== Vnn1 – Pantetheinase in Mus musculus ==

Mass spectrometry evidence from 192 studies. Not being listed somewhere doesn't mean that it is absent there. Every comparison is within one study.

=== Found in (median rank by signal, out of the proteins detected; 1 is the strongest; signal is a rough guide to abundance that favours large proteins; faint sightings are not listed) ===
granulosa cells; #88 of 3200 (1 study)
reprogrammed hepatocytes; #250 of 3800 (1 study)
urine; #120 of 580 (7 studies, 46 to 320)
calvaria; #430 of 4600 (1 study)
pancreatic cancer cells; #640 of 7100 (1 study)
kidney tubules; #1200 of 6100 (2 studies, 1100 to 1200)
feces; #480 of 990 (1 study)
feces (microbial community with Mus musculus); #420 of 750 (1 study)
tenocytes; #1200 of 6200 (1 study)
RIL-175 cells; #710 of 1900 (1 study)
blood plasma; #590 of 1200 (4 studies, 330 to 1600)
cecal contents (microbial community with Mus musculus); #730 of 1800 (1 study)
adipose tissue; #1400 of 6500 (1 study)
kidney cortex; #760 of 1700 (2 studies, 750 to 770)
gonadal adipose tissue; #1500 of 6400 (1 study)
kidney (Mus musculus with Mouse kidney parvovirus); #860 of 2100 (1 study)
morula; #1100 of 3300 (1 study)
subcutaneous adipose tissue; #1500 of 6200 (2 studies, 1100 to 1900)
small intestine epithelium; #1300 of 4200 (2 studies, 1100 to 1600)
iKras PDAC cells; #1500 of 5100 (1 study)
bronchoalveolar lavage fluid; #940 of 1900 (2 studies, 590 to 1300)
blastocyst; #1400 of 4400 (3 studies, 1100 to 2400)
hepatoma cells; #2100 of 8600 (1 study)
calvarial osteoblasts; #1600 of 4800 (1 study)
visceral adipose tissue; #1800 of 6300 (2 studies, 1200 to 2500)
saliva; #1200 of 2700 (1 study)
subcutaneous white adipose tissue; #1800 of 6100 (3 studies, 980 to 2800)
kidney; #1700 of 5200 (24 studies, middle half 1400 to 2100)
splenic red pulp macrophages; #1900 of 6400 (1 study)
testis; #2200 of 7800 (4 studies, 2100 to 5500)
AML12 cells; #1900 of 5800 (2 studies, 1400 to 2500)
KPK cells; #1600 of 3700 (1 study)
hepatocytes; #1900 of 5300 (4 studies, 1900 to 4700)
gonadal white adipocytes; #2300 of 7600 (1 study)
peritoneal macrophages; #2300 of 6800 (1 study)
pancreatic cancer organoids; #2000 of 5100 (1 study)
cerebrospinal fluid; #1400 of 2500 (2 studies, 970 to 1900)
liver; #2100 of 5300 (57 studies, middle half 1800 to 2700)
alveolar type 2 cells; #1800 of 3700 (1 study)
pelvis; #2400 of 6100 (1 study)
cultured microglia; #2600 of 7000 (1 study)
MEF cells; #2200 of 5100 (1 study)
alveolar macrophages; #2000 of 4000 (1 study)
glomerulus; #2100 of 4200 (3 studies, 1800 to 2400)
intestine; #2400 of 5300 (2 studies, 1700 to 3100)
superior mesenteric artery; #1600 of 2400 (1 study)
forearm bone; #2700 of 6400 (1 study)
primary hepatocytes; #2400 of 4900 (2 studies, 2100 to 2700)
jejunum; #2500 of 5400 (3 studies, 1800 to 6700)
ovary; #2900 of 6900 (2 studies, 2600 to 3100)
bone marrow; #1800 of 2600 (1 study)
pericytes; #2600 of 5000 (1 study)
small intestine; #3000 of 6900 (1 study)
cortico-hippocampal neurons; #2300 of 4000 (1 study)
epididymal white adipose tissue; #3200 of 6700 (2 studies, 2200 to 4100)
lung fibroblasts; #3300 of 7100 (1 study)
podocytes; #3400 of 7400 (1 study)
sciatic nerve; #3300 of 7000 (3 studies, 2800 to 4300)
embryonic fibroblasts; #3300 of 6700 (5 studies, 1600 to 5600)
muscle; #2400 of 3500 (1 study)
cortical astrocytes; #3300 of 6500 (1 study)
thoracic aorta; #3700 of 7900 (1 study)
small cell lung cancer cells; #3100 of 5700 (1 study)
macrophages; #3100 of 5500 (2 studies, 2700 to 3500)
bone marrow-derived macrophages; #3400 of 6400 (2 studies, 2900 to 3900)
lung; #4100 of 7900 (7 studies, 2900 to 5100)
brown adipose tissue; #3800 of 6300 (2 studies, 3100 to 4400)
femur; #3900 of 6200 (1 study)
stomach; #4200 of 7100 (1 study)
skin fibroblasts; #3700 of 5400 (1 study)
CD8+ T cells; #4200 of 7000 (2 studies, 3600 to 4800)
liver sinusoidal endothelial cells; #4100 of 6500 (1 study)
ileum; #4000 of 6100 (1 study)
dorsal root ganglion; #5100 of 8800 (2 studies, 4400 to 5800)
Th2 cells; #4700 of 7200 (1 study)
spinal cord macrophages; #5100 of 8400 (1 study)
BV-2 cells; #5400 of 8100 (1 study)
mammary xenograft tumor (Homo sapiens with Mus musculus); #5600 of 8300 (1 study)
glomeruli; #6300 of 9700 (1 study)

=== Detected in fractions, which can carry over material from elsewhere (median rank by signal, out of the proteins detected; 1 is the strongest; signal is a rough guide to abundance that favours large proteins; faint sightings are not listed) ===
mesothelial cells, membranes; #48 of 6000 (1 study)
pancreatic cancer cells, cell surface; #41 of 590 (1 study)
blood serum, LDL; #57 of 400 (1 study)
blood serum, chylomicrons; #59 of 320 (1 study)
blood serum, HDL; #120 of 610 (1 study)
reprogrammed hepatocytes, culture medium; #260 of 1700 (1 study)
blood serum, VLDL; #250 of 960 (1 study)
lung, extracellular vesicles; #420 of 2600 (1 study)
8661 pancreatic cancer cells, culture medium; #420 of 2600 (1 study)
iKras PDAC cells, RNA-bound proteins (OOPS interface); #460 of 2600 (1 study)
primary hepatocytes, culture medium; #550 of 2900 (1 study)
mesothelial cells, cytosol; #670 of 4200 (1 study)
iKras PDAC cells, OOPS organic phase; #750 of 2800 (1 study)
liver, cytoplasm; #1600 of 6600 (1 study)
gonadal white adipocytes, culture medium; #1700 of 6900 (1 study)

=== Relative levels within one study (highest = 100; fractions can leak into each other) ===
kidney 100, liver 39, brain 10
cultured microglia 100, BV-2 cells 18
kidney 100, liver 51, brain 22
subcutaneous white adipose tissue 100, gonadal adipose tissue 59, kidney 33, stomach 12, down to spleen 7
sciatic nerve 100, dorsal root ganglion 48

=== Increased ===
secreted proteins in concentrated culture supernatant of mouse 9091 pancreatic cancer cells | trametinib plus nintedanib (3 days) vs untreated | 2x (n=3)
secreted proteins in concentrated culture supernatant of mouse 9091 pancreatic cancer cells | trametinib plus nintedanib (7 days) vs untreated | 4.7x (n=3)
primary B cells from mouse lymph nodes | activated vs naive | quantified only in Activated control (n=3)
B cells purified from lymph nodes of adult C57BL/6 mice | anti-CD40 (40 h) vs naive | quantified only in CD40 (n=3)
blood plasma of mice | Stab2 knockout vs wild type | quantified only in Stab2-KO (n=5)
interscapular brown adipose tissue of mice | high-fat diet vs normal chow diet | 3x (n=4)
mini-gut organoids grown from mouse Lgr5+ intestinal stem cells in Matrigel | differentiated enterocyte-like state (Wnt inhibition with IWP-2) vs crypt-like state (Wnt stimulation with CHIR99021) | 4.6x (n=3)
mini-gut organoids grown in Matrigel from mouse Lgr5+ intestinal stem cells | differentiated (Wnt inhibition, IWP-2) vs crypt-like (Wnt stimulation, CHIR99021) | 4.8x (n=3)
kidney of adult male C57Bl6 mice | 30% caloric restriction vs ad libitum feeding, both with vehicle | 1.6x (n=5)
kidney of C57BL/6J mice | 4 weeks vs 1 week of age | 1.9x (n=10)
Slc33a1 knockout KPK mouse lung cancer cells | Slc33a1 knockout with empty vector vs Slc33a1 cDNA add-back | 2.5x (n=3)
liver of mice | CDAHFD vs regular chow | 2.4x (n=6)
liver tissue of adult male C57BL/6N mice on a high-fat diet | IMT vs vehicle, both on a high-fat diet | 1.5x (n=3)
liver tissue of adult male C57BL/6N mice on a high-fat diet vs liver tissue of adult male C57BL/6N mice on a chow diet | high-fat diet vs chow diet, both vehicle-treated | 3.4x (n=3)
ultrapure mitochondria isolated from liver of adult male C57BL/6N mice on a high-fat diet | IMT vs vehicle, both on a high-fat diet | 2.4x (n=3)
ultrapure mitochondria isolated from liver of adult male C57BL/6N mice on a high-fat diet vs ultrapure mitochondria isolated from liver of adult male C57BL/6N mice on a chow diet | high-fat diet vs chow diet, both vehicle-treated | 3.7x (n=3)
liver of adult Nr3c1 fl/fl mice | hepatocyte GR knockout vs GFP control, fed at zeitgeber time 18 | 2.2x (n=6)
liver of female Lal-/- (lysosomal acid lipase-deficient) mice | lanifibranor (30 mg/kg, 21 days) vs vehicle | 5.3x (n=4)
liver of adult mice | ACE2 knockout vs wild type | 1.4x (n=4)
liver of adult male mice | fast food-mimicking diet vs low-fat diet, both at 22 °C for 16 weeks | 2x (n=6)
liver of mice | high-fat diet vs low-fat diet | 2.8x (n=5)
liver of mice | high-fat diet vs normal chow diet | 2.4x (n=8)
quiescent primary lung fibroblasts from mice, grown to confluence in culture | 450 mOsm/l medium vs 350 mOsm/l control, both at 37 °C | 1.4x (n=2)
quiescent primary lung fibroblasts from mice, grown to confluence in culture | 32 °C vs 37 °C, both in 350 mOsm/l medium | 1.6x (n=2)
macrophages differentiated in culture from mouse Hoxb8 progenitors with M-CSF | poly(I:C) (10 µg/ml, 24 h) vs untrained | 1.8x (n=4)
mouse embryonic fibroblast (MEF) cells | osmotic stress (sucrose 450 mosm/L, 24 h) vs control medium, both mock transfected | 8.7x (n=5)
mouse embryonic fibroblast (MEF) cells | osmotic stress (sucrose 450 mosm/L, 24 h) vs control medium, both Bpgm knockdown | 8.4x (n=5)
mouse MH22a hepatoma cells | tirapazamine-resistant subline (kept in 5 µM tirapazamine) vs parental line | 3.8x (n=3)
mouse oocytes and preimplantation embryos | morula vs 8-cell embryo | 3.7x (n=3)
oocytes isolated from mouse ovaries | postnatal day 5 vs day 2 | quantified only in P5 (n=6)
sciatic nerve of C57BL/6J mice | 14-week-old vs 4-week-old females | 2.9x (n=3)
testis of 11-month-old male mice | human aromatase overexpression (AROM+) vs wild type | 1.7x (n=3)

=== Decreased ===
single pre-implantation mouse embryos | mTOR inhibitor (2 days) vs normal E4.5 | 1.5x (n=5)
single pre-implantation mouse embryos | mTOR inhibitor (5 days) vs normal E4.5 | 1.7x (n=4)
blood plasma of haptoglobin-knockout mice | 5 days after Trypanosoma brucei brucei infection vs before infection, in haptoglobin-knockout mice | 3.7x (n=4)
blood plasma of C57BL/6 (Black) mice | 12 days after Trypanosoma brucei brucei infection vs before infection, in control Black mice | 8.9x (n=3)
blood plasma of haptoglobin-knockout mice | 12 days after Trypanosoma brucei brucei infection vs before infection, in haptoglobin-knockout mice | 3.4x (n=3)
blood serum of adult male C57BL/6JCrl mice | adenine-induced chronic kidney disease vs control diet, both vehicle-treated | 2.5x (n=5)
primary CD4+ T cells from mice transduced with a Foxk1 vector vs primary CD4+ T cells from mice transduced with an empty vector | FOXK1 overexpression vs empty vector, both activated with CD3/CD28 for 48 h | 1.7x (n=4)
RNA-crosslinked protein interface fraction (OOPS) of mouse iKras pancreatic ductal adenocarcinoma cells | Kras G12D induction (doxycycline 24 h) vs uninduced | 1.7x (n=6)
organic phase (non-RNA-bound) protein fraction (OOPS) of mouse iKras pancreatic ductal adenocarcinoma cells | Kras G12D induction (doxycycline 24 h) vs uninduced | 2x (n=8)
mouse iKras pancreatic ductal adenocarcinoma cells | Kras G12D induction (doxycycline 24 h) vs uninduced | 2x (n=2)
mitochondria isolated from liver of adult C3H/HeJ mice | DEN-induced tumor vs nontumor tissue of DEN-treated mice | 2.5x (n=9)
liver of mice fed a choline-deficient, L-amino acid-defined, high-fat diet | CGI-58 ASO vs control ASO, both on CDAHFD | 1.7x (n=6)
livers of adult female mice after 24 h fasting | hepatocyte Tsc1 knockout vs wild type | 1.5x (n=4)
livers of adult female mice after 24 h fasting | hepatocyte Tsc1 knockout with RagA GTP vs wild type | 3.1x (n=4)
liver of mice | liver-specific Lonp1 knockout vs wild type | 2.3x (n=3)
liver of adult mice fed a high-fat, high-fructose, high-cholesterol (HFFC) diet | arachidonic acid-rich ARASCO oil diet vs standard HFFC diet, in Faah S268D knock-in mice | 1.9x (n=7)
liver of mice | long-acting glucagon analogue vs vehicle, chow diet | quantified only in chow vehicle (n=4)
liver of mice | treadmill exercise training vs sedentary, both on a high-fat diet | 1.6x (n=8)
mouse macrophages in culture | Neisseria OMVs (50 µg/mL, 24 h) vs PBS | 1.6x (n=3)
conditioned medium of cultured pancreatic cancer cells derived from KPCP mouse tumors | BB94 vs DMSO | 2.9x (n=3)
back skin of adult mice | imiquimod with vehicle gel vs vehicle gel only | 1.8x (n=6)
subcutaneous white adipose tissue of male C57BL/6J mice | cold (5 °C) vs thermoneutral (30 °C), 3 weeks | 1.8x (n=5)
superior mesenteric artery of 14-week-old mice | smooth muscle-specific LRP1 knockout vs wild type | 2.2x (n=4)
in vitro polarised CD4+ T cells from spleen and lymph nodes of mice | pathogenic Th2 (TSLP + anti-GITR) vs classical Th2 polarisation, in HDAC1 knockout cells | 1.4x (n=4)
visceral white adipose tissue of adult male C57BL/6 mice | high-fat diet vs control diet | 2.2x (n=6)
visceral white adipose tissue of adult male C57BL/6 mice | high-fat diet in low responders vs control diet | 2x (n=6)

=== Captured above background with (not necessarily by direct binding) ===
anti-HA pull-downs from immortalized mouse embryonic fibroblasts | LysoTag lysosome IP vs mock IP, VPS35 D620N | 13x (n=6)
lysosome immunoprecipitates from liver of adult mice | LysoTag (L+) lysosome IP vs control (L-) IP | 58x (n=3)

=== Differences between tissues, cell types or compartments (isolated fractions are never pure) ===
Mus musculus | dorsal spinal cord vs dorsal root ganglia | quantified only in DRG (n=6)
Mus musculus | villi vs crypts, both pair-fed | quantified only in Villi pair-fed (n=7)
Mus musculus | kidney vs brain | 10x higher (n=2)
Mus musculus | kidney vs brain | 4.6x higher (n=2)
Mus musculus | abscess vs cortex, 4 days post infection | quantified only in Cortex 4 dpi (n=3)
hepatocytes sorted by CD73 and E-cadherin from mouse liver | lobule layer 8 vs lobule layer 1 | quantified only in Layer 1 (n=5)
Mus musculus | liver vs brain | 4.1x higher (n=2)
Mus musculus | epithelial cell-enriched fraction vs whole jejunum tissue | 2x higher (n=9)